Arabidopsis thaliana L-type lectin-domain containing receptor kinase I.7 (LECRK17) [Q9LSS0]

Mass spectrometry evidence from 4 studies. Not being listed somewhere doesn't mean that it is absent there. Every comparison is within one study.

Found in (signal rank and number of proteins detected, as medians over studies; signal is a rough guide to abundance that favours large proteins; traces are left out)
shoot	no. 2800 of 6100 (2 studies, 2300 to 3400)
root	no. 4300 of 7100 (2 studies, 3200 to 5300)
whole plant	no. 6900 of 10000 (1 study)

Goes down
shoots of Arabidopsis thaliana seedlings; 48 h phosphate resupply vs continued phosphate starvation: 4.3x (n=4)